## BP3727, Glycosyl transferases in Bordetella pertussis

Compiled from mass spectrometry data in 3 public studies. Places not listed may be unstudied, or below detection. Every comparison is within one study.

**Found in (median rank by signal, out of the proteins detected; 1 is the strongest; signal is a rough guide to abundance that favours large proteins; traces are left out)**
  cultured cells [#970 of 1900 (2 studies, 930 to 1000)]

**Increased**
  Bordetella pertussis Tohama I cultured in Steiner-Scholte medium; hfq deletion vs wild type, both in iron-depleted medium: 2.2× (n=4)
  Bordetella pertussis Tohama I cultured in Steiner-Scholte medium; iron-depleted vs iron-replete medium, hfq mutant: quantified only in hfq mutant iron-depleted (n=4)